Title: CTHT_0015250 Tubulin alpha chain, Chaetomium thermophilum

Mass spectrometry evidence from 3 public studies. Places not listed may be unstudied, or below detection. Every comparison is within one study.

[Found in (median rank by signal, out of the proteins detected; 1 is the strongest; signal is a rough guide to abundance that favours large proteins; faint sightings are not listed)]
* cultured cells — rank 95 of 5000 (1 study)
* mycelium — rank 130 of 3700 (1 study)

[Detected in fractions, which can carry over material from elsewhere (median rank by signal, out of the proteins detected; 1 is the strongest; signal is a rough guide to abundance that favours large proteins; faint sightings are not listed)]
* cultured cells, high-molecular-weight SEC fractions — rank 150 of 3000 (1 study)